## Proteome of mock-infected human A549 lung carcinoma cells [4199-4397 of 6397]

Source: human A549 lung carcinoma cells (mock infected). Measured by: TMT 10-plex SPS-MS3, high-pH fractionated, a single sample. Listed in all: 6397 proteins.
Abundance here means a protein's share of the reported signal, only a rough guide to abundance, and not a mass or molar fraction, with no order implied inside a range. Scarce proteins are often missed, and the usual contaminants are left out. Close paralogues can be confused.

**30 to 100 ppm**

| gene | protein name |
| --- | --- |
| ABRAXAS1 | BRCA1-A complex subunit Abraxas 1 |
| ADD3 | Gamma-adducin |
| AFTPH | Aftiphilin |
| AHCYL2 | Adenosylhomocysteinase 3 |
| AHR | Aryl hydrocarbon receptor |
| AK6 | Adenylate kinase isoenzyme 6 |
| AKAP10 | A-kinase anchor protein 10, mitochondrial |
| ALG11 | GDP-Man:Man(3)GlcNAc(2)-PP-Dol alpha-1,2-mannosyltransferase |
| ALG2 | Alpha-1,3/1,6-mannosyltransferase ALG2 |
| AMZ2 | Archaemetzincin-2 |
| ANAPC2 | Anaphase-promoting complex subunit 2 |
| ANKRD27 | Ankyrin repeat domain-containing protein 27 |
| AP1S3 | AP-1 complex subunit sigma-3 |
| APC | Adenomatous polyposis coli protein |
| ARHGEF18 | Rho guanine nucleotide exchange factor 18 |
| ARPC5L | Actin-related protein 2/3 complex subunit 5-like protein |
| ARSB | Arylsulfatase B |
| ARV1 | Protein ARV1 |
| ASS1 | Argininosuccinate synthase |
| ATG4B | Cysteine protease ATG4B |
| ATRN | Attractin |
| BCL7C | B-cell CLL/lymphoma 7 protein family member C |
| BECN1 | Beclin-1 |
| BLTP1 | Bridge-like lipid transfer protein family member 1 |
| BRF1 | Transcription factor IIIB 90 kDa subunit |
| C14orf119 | Uncharacterized protein C14orf119 |
| CCDC134 | Coiled-coil domain-containing protein 134 |
| CCDC186 | Coiled-coil domain-containing protein 186 |
| CCNK | Cyclin-K |
| CCPG1 | Cell cycle progression protein 1 |
| CDC25B | M-phase inducer phosphatase 2 |
| CDC34 | Ubiquitin-conjugating enzyme E2 R1 |
| CDIPT | CDP-diacylglycerol--inositol 3-phosphatidyltransferase |
| CDKN2AIPNL | CDKN2AIP N-terminal-like protein |
| CERS5 | Ceramide synthase 5 |
| CHDH | Choline dehydrogenase, mitochondrial |
| CHEK2 | Serine/threonine-protein kinase Chk2 |
| CHPF2 | Chondroitin sulfate glucuronyltransferase |
| CLSPN | Claspin |
| CNNM4 | Metal transporter CNNM4 |
| COG8 | Conserved oligomeric Golgi complex subunit 8 |
| DAPK3 | Death-associated protein kinase 3 |
| DAXX | Death domain-associated protein 6 |
| DCAF6 | DDB1- and CUL4-associated factor 6 |
| DCTN5 | Dynactin subunit 5 |
| DCXR | L-xylulose reductase |
| DDAH1 | N(G),N(G)-dimethylarginine dimethylaminohydrolase 1 |
| DDX3Y | ATP-dependent RNA helicase DDX3Y |
| DHX40 | Probable ATP-dependent RNA helicase DHX40 |
| DIS3L | DIS3-like exonuclease 1 |
| DNAAF2 | Protein kintoun |
| DNAL1 | Dynein axonemal light chain 1 |
| DYNLL2 | Dynein light chain 2, cytoplasmic |
| EDEM3 | ER degradation-enhancing alpha-mannosidase-like protein 3 |
| EEF1AKMT4 | EEF1A lysine methyltransferase 4 |
| ERCC1 | DNA excision repair protein ERCC-1 |
| EXOSC4 | Exosome complex component RRP41 |
| FAM118B | Protein FAM118B |
| FAM169A | Soluble lamin-associated protein of 75 kDa |
| FBXO38 | F-box only protein 38 |
| FKRP | Ribitol 5-phosphate transferase FKRP |
| FN3K | Fructosamine-3-kinase |
| FSIP2 | Fibrous sheath-interacting protein 2 |
| GDAP2 | Ganglioside-induced differentiation-associated protein 2 |
| GFER | FAD-linked sulfhydryl oxidase ALR |
| GM2A | Ganglioside GM2 activator |
| GMEB2 | Glucocorticoid modulatory element-binding protein 2 |
| HDHD2 | Haloacid dehalogenase-like hydrolase domain-containing protein 2 |
| HOOK1 | Protein Hook homolog 1 |
| HUS1 | Checkpoint protein HUS1 |
| IFT70B | Intraflagellar transport protein 70B |
| IFT88 | Intraflagellar transport protein 88 homolog |
| INPP4A | Inositol polyphosphate-4-phosphatase type I A |
| INPP5K | Inositol polyphosphate 5-phosphatase K |
| KHNYN | Protein KHNYN |
| LAMB2 | Laminin subunit beta-2 |
| LAMP1 | Lysosome-associated membrane glycoprotein 1 |
| LAMP2 | Lysosome-associated membrane glycoprotein 2 |
| LENG1 | Leukocyte receptor cluster member 1 |
| LGALSL | Galectin-related protein |
| LGMN | Legumain |
| LIN37 | Protein lin-37 homolog |
| LIPA | Lysosomal acid lipase/cholesteryl ester hydrolase |
| LPIN1 | Phosphatidate phosphatase LPIN1 |
| MACROH2A2 | Core histone macro-H2A.2 |
| MAEA | E3 ubiquitin-protein transferase MAEA |
| MAGI3 | Membrane-associated guanylate kinase, WW and PDZ domain-containing protein 3 |
| MAP2K7 | Dual specificity mitogen-activated protein kinase kinase 7 |
| MAP3K4 | Mitogen-activated protein kinase kinase kinase 4 |
| MARF1 | Meiosis regulator and mRNA stability factor 1 |
| MARS2 | Methionine--tRNA ligase, mitochondrial |
| MCFD2 | Multiple coagulation factor deficiency protein 2 |
| MED10 | Mediator of RNA polymerase II transcription subunit 10 |
| MED20 | Mediator of RNA polymerase II transcription subunit 20 |
| MED8 | Mediator of RNA polymerase II transcription subunit 8 |
| MED9 | Mediator of RNA polymerase II transcription subunit 9 |
| MEF2D | Myocyte-specific enhancer factor 2D |
| METTL2B | tRNA N(3)-cytidine methyltransferase METTL2B |
| METTL9 | Protein-L-histidine N-pros-methyltransferase |
| MICAL1 | [F-actin]-monooxygenase MICAL1 |
| MID1IP1 | Mid1-interacting protein 1 |
| MLYCD | Malonyl-CoA decarboxylase, mitochondrial |
| MRPL51 | Large ribosomal subunit protein mL51 |
| MT-ATP6 | ATP synthase F(0) complex subunit a |
| MTMR14 | Phosphatidylinositol-3,5-bisphosphate 3-phosphatase MTMR14 |
| NABP2 | SOSS complex subunit B1 |
| NDUFAF3 | NADH dehydrogenase [ubiquinone] 1 alpha subcomplex assembly factor 3 |
| NDUFB1 | NADH dehydrogenase [ubiquinone] 1 beta subcomplex subunit 1 |
| NECTIN3 | Nectin-3 |
| NEDD9 | Enhancer of filamentation 1 |
| NME3 | Nucleoside diphosphate kinase 3 |
| NOTCH3 | Neurogenic locus notch homolog protein 3 |
| NR2F6 | Nuclear receptor subfamily 2 group F member 6 |
| NRDE2 | Nuclear exosome regulator NRDE2 |
| NUBP2 | Cytosolic Fe-S cluster assembly factor NUBP2 |
| NUP42 | Nucleoporin NUP42 |
| ORC6 | Origin recognition complex subunit 6 |
| PAAT | ATPase PAAT |
| PAXBP1 | PAX3- and PAX7-binding protein 1 |
| PBLD | Phenazine biosynthesis-like domain-containing protein |
| PBX1 | Pre-B-cell leukemia transcription factor 1 |
| PCNT | Pericentrin |
| PCYT2 | Ethanolamine-phosphate cytidylyltransferase |
| PEX13 | Peroxisomal membrane protein PEX13 |
| PHRF1 | PHD and RING finger domain-containing protein 1 |
| PINX1 | PIN2/TERF1-interacting telomerase inhibitor 1 |
| PLCG2 | 1-phosphatidylinositol 4,5-bisphosphate phosphodiesterase gamma-2 |
| PLEKHA5 | Pleckstrin homology domain-containing family A member 5 |
| PLEKHG2 | Pleckstrin homology domain-containing family G member 2 |
| POLE2 | DNA polymerase epsilon subunit 2 |
| POLG | DNA polymerase subunit gamma-1 |
| POLR2D | DNA-directed RNA polymerase II subunit RPB4 |
| POLR2I | DNA-directed RNA polymerase II subunit RPB9 |
| PPM1F | Protein phosphatase 1F |
| PRKAB1 | 5'-AMP-activated protein kinase subunit beta-1 |
| PSMB10 | Proteasome subunit beta type-10 |
| PTTG1IP | Pituitary tumor-transforming gene 1 protein-interacting protein |
| RALGPS2 | Ras-specific guanine nucleotide-releasing factor RalGPS2 |
| RARS2 | Probable arginine--tRNA ligase, mitochondrial |
| RBCK1 | RanBP-type and C3HC4-type zinc finger-containing protein 1 |
| RBM8A | RNA-binding protein 8A |
| RCCD1 | RCC1 domain-containing protein 1 |
| REEP3 | Receptor expression-enhancing protein 3 |
| RFFL | E3 ubiquitin-protein ligase rififylin |
| RHBDD2 | Rhomboid domain-containing protein 2 |
| RNF121 | E3 ubiquitin ligase RNF121 |
| RNF2 | E3 ubiquitin-protein ligase RING2 |
| RSBN1L | Lysine-specific demethylase RSBN1L |
| RSRC2 | Arginine/serine-rich coiled-coil protein 2 |
| SFT2D3 | Vesicle transport protein SFT2C |
| SH3BGRL3 | SH3 domain-binding glutamic acid-rich-like protein 3 |
| SH3BP1 | SH3 domain-binding protein 1 |
| SKA3 | Spindle and kinetochore-associated protein 3 |
| SLC19A1 | Reduced folate transporter |
| SLC25A17 | Peroxisomal membrane protein PMP34 |
| SLC38A10 | Solute carrier family 38 member 10 |
| SMAD5 | Mothers against decapentaplegic homolog 5 |
| SNX7 | Sorting nexin-7 |
| SPP1 | Osteopontin |
| STAT2 | Signal transducer and activator of transcription 2 |
| STK11IP | Serine/threonine-protein kinase 11-interacting protein |
| STX8 | Syntaxin-8 |
| TANK | TRAF family member-associated NF-kappa-B activator |
| TARBP2 | RISC-loading complex subunit TARBP2 |
| TBPL2 | TATA box-binding protein-like 2 |
| TCF12 | Transcription factor 12 |
| TENT4B | Terminal nucleotidyltransferase 4B |
| TIMM29 | Mitochondrial import inner membrane translocase subunit Tim29 |
| TMEM201 | Transmembrane protein 201 |
| TNFRSF10B | Tumor necrosis factor receptor superfamily member 10B |
| TNIP1 | TNFAIP3-interacting protein 1 |
| TOM1 | Target of Myb1 membrane trafficking protein |
| TOP3B | DNA topoisomerase 3-beta-1 |
| TPCN1 | Two pore channel protein 1 |
| TRAPPC10 | Trafficking protein particle complex subunit 10 |
| TSSC4 | U5 small nuclear ribonucleoprotein TSSC4 |
| TTC13 | Tetratricopeptide repeat protein 13 |
| TTC17 | Tetratricopeptide repeat protein 17 |
| TTC5 | Tetratricopeptide repeat protein 5 |
| TUBB2A | Tubulin beta-2A chain |
| UIMC1 | BRCA1-A complex subunit RAP80 |
| UNC119B | Protein unc-119 homolog B |
| UQCR10 | Cytochrome b-c1 complex subunit 9 |
| UQCRQ | Cytochrome b-c1 complex subunit 8 |
| USP36 | Ubiquitin carboxyl-terminal hydrolase 36 |
| VAMP3 | Vesicle-associated membrane protein 3 |
| VAMP4 | Vesicle-associated membrane protein 4 |
| VMA21 | Vacuolar ATPase assembly integral membrane protein VMA21 |
| VPS41 | Vacuolar protein sorting-associated protein 41 homolog |
| VPS8 | Vacuolar protein sorting-associated protein 8 homolog |
| WDR35 | WD repeat-containing protein 35 |
| WDR89 | WD repeat-containing protein 89 |
| ZCCHC9 | Zinc finger CCHC domain-containing protein 9 |
| ZFAND6 | AN1-type zinc finger protein 6 |
| ZFP91 | E3 ubiquitin-protein ligase ZFP91 |
| ZNF148 | Zinc finger protein 148 |
| ZNF318 | Zinc finger protein 318 |
| ZNF787 | Zinc finger protein 787 |
| ZNHIT2 | Zinc finger HIT domain-containing protein 2 |